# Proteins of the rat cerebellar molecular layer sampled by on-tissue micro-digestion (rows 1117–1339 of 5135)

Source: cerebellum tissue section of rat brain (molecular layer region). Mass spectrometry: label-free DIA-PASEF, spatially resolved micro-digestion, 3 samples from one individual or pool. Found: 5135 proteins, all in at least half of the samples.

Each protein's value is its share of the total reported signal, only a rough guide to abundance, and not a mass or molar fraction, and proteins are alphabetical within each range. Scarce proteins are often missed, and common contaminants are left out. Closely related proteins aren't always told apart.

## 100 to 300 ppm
AABR07025928.1
Acadl
Acadvl
Acss1
Actr1a
Anp32b
Ap3d1
Ap3s2
Arf6
Arhgef7
Atp6v1g1
Brsk2
Carmil2
Cask
Cdkn1b
Chchd6
Chn2
Cirbp
Ckap5
Clip2
Clk2
Cntn2
Copa
Cops8
Cpt2
Crk
Crtc1
Cyb5a
Dclk1
Dclk2
Dcps
Ddb1
Decr1
Dmtn
Dpp3
Eftud2
Eif3k
Eif4b
Eif6
Endod1
Ewsr1
Fabp5
Gabbr2
Git1
Gpsm1
Grpel1
Gsta3
Gys1
Hadh
Ilf3
Inpp5j
Ipo7
Isoc1
Lgi3
Lnpk
Lrrc45
Macroh2a2
Mag
Mindy2
Mtcl3
Myl9
Nap1l1
Nars1
Oat
Ogdhl
Pcca
Pcyox1
Pdk2
Pfas
Pfdn2
Plgrkt
Pmpcb
Ppfia2
Ppib
Ppm1a
Ppp2r5b
Psmb4
Psmc6
Psmd13
Ptbp2
Ptpra
Qki
Rab1b
Rab5c
Rad23b
Rapgef4
Rapgef5
Rogdi
Rpl38
Rpn2
Rps11
Scai
Sdsl
Smap2
Smim20
Snrnp200
Snrpa1
Sorbs1
Stxbp5
Timm13
Tmem11
Tpm2
Trappc3
Trio
Ttc7b
Uba5

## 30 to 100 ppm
Abr
Acin1
Agpat5
Apmap
Arf3/Arf1
Bag6
Bcas3
Bola2
Cbr1
Ccar2
Clpp
Cmas
Comt
Cops2
Cops3
Cox7c
Cryz
Cst3
Ctnnb1
Dbn1
Dctn4
Ddx17
Dek
Dhx15
Dlgap1
Dnajb2
Ehd3
Elob
Eml1
Epb41
Fat2
Fbl
Fkbp8
Gapvd1
Ggt7
Gng13
Grhpr
Gsk3b
Gsta4
Gyg1
Hdlbp
Hnrnph3
Hyou1
Kyat3
Lgi4
Llgl1
Lypla1
Lypla2
Lyrm4
Map2k6
Mars1
Mcts1
Me3
Mlc1
Mobp
Mt-nd5
Myh14
Nbea
Nptn
Nucb1
Pa2g4
Pde5a
Pfdn1
Phf24
Pin1
Ppfia3
Ppfia4
Ppm1h
Ppp2r5e
Prkaa1
Psma2
Psmd7
Ptprz1
Puf60
Purb
Rab11fip5
Rap1gap
Relch
Rnf14
Rpl10a
Rpl35
Rps15a
S1pr1
Sacm1l
Safb
Septin9
Sgta
Sirt5
Slc4a10
Slc6a17
Slc7a5
Snx3
Snx30
Snx5
Spr
Srm
Ssb
Stx1a
Sugt1
Syne1
Tecr
Timm8a
Tnik
Top2b
Tpd52l2
Tpm4
Trappc9
Tubb6
Txndc12
U2af1
Ufd1
Uggt1
Vars1
Vcan
Vcl
Wdr47
Wipf2